## Phosphoglycerate kinase (CHLRE_11g467770v5) in Chlamydomonas reinhardtii

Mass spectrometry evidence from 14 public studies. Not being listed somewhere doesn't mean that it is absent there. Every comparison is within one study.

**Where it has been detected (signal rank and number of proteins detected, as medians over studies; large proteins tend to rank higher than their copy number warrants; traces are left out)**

cultured cells | #22 of 2600 (11 studies, middle half 14 to 36)

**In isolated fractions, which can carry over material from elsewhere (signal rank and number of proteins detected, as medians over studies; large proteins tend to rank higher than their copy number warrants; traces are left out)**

cultured cells, membranes | #73 of 1800 (1 study)
cultured cells, thylakoids | #83 of 2200 (1 study)

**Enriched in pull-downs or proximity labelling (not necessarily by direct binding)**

uL5c-HA pull-down vs untagged control, both after 15 min at 40 °C, in anti-HA pull-downs of plastid ribosomes (uL5c-HA) from Chlamydomonas reinhardtii CC-1690 cells vs anti-HA pull-downs from Chlamydomonas reinhardtii CC-1690 cells without HA-tagged protein: 5.6× (n=3)